# BT_2402, Phosphoglycerate mutase, Bacteroides thetaiotaomicron

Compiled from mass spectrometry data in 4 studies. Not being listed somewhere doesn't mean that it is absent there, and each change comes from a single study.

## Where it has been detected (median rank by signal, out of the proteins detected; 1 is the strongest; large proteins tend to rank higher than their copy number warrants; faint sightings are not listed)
  cultured cells; rank 650 of 1900 (4 studies, 530 to 1000)
  cultured cells (Bacteroides thetaiotaomicron with Agathobacter rectalis); rank 670 of 2000 (1 study)

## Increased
  ppGpp0 in rokA deletion vs rokA deletion alone [whole cells of Bacteroides thetaiotaomicron VPI-5482]: 1.7x (n=5)

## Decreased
  egg-white protein vs glucose as sole carbon source [Bacteroides thetaiotaomicron VPI-5482 cultures in minimal medium]: 2.1x (n=3)
  mucin vs glucose as sole carbon source [Bacteroides thetaiotaomicron VPI-5482 cultures in minimal medium]: 3.5x (n=3)
  soy protein vs glucose as sole carbon source [Bacteroides thetaiotaomicron VPI-5482 cultures in minimal medium]: 3.2x (n=3)
  BT1221 (G6PDH) deletion vs wild type [whole cells of Bacteroides thetaiotaomicron VPI-5482]: 1.6x (n=6)
  rokA (glucokinase) deletion vs wild type [whole cells of Bacteroides thetaiotaomicron VPI-5482]: 5x (n=5)
  rokA deletion in ppGpp0 background vs ppGpp0 alone [whole cells of Bacteroides thetaiotaomicron VPI-5482]: 4.2x (n=6)